**Oryza sativa LOC_Os03g07800 Os03g0174100 protein [Q10R21]**

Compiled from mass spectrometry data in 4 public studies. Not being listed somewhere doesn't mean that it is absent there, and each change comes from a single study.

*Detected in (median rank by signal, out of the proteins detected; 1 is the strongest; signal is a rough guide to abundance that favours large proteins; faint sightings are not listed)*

  leaf (Oryza sativa with Magnaporthe oryzae): no. 1300 of 2300 (1 study)
  shoot (Oryza sativa with Rhizoctonia solani): no. 2300 of 4300 (1 study)
  shoot: no. 2600 of 4300 (1 study)
  leaf: no. 3300 of 6200 (3 studies, 1600 to 3800)